**XPO7 (Exportin-7) in Macaca mulatta**

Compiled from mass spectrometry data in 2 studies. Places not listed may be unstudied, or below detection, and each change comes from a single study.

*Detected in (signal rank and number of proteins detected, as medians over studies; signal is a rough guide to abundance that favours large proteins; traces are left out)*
- seminal plasma: rank 550 of 1600 (1 study)
- hippocampus: rank 1400 of 5800 (1 study)
- hypothalamus: rank 1700 of 6100 (1 study)
- superior temporal gyrus: rank 1700 of 6000 (1 study)
- frontal pole: rank 1900 of 6000 (1 study)
- supramarginal gyrus: rank 2000 of 6200 (1 study)
- pituitary gland: rank 2400 of 7200 (1 study)
- thymus: rank 2500 of 6800 (1 study)
- liver: rank 2300 of 4900 (1 study)
- adrenal gland: rank 2800 of 7100 (1 study)
- ovary: rank 2200 of 4400 (1 study)
- stomach: rank 3000 of 6600 (1 study)
- kidney: rank 2800 of 5900 (1 study)
- fallopian tube: rank 3000 of 6400 (1 study)
- femoral artery: rank 2200 of 3500 (1 study)
- spleen: rank 3000 of 6400 (1 study)
- thyroid gland: rank 2700 of 5000 (1 study)
- skin of back: rank 2900 of 5300 (1 study)
- cecum: rank 3300 of 6500 (1 study)
- lung: rank 3300 of 6200 (1 study)
- pancreas: rank 3100 of 5300 (1 study)
- duodenum: rank 3400 of 5900 (1 study)
- uterus: rank 3200 of 4800 (1 study)
- aortic arch: rank 3400 of 4800 (1 study)
- ileocecum: rank 3600 of 5300 (1 study)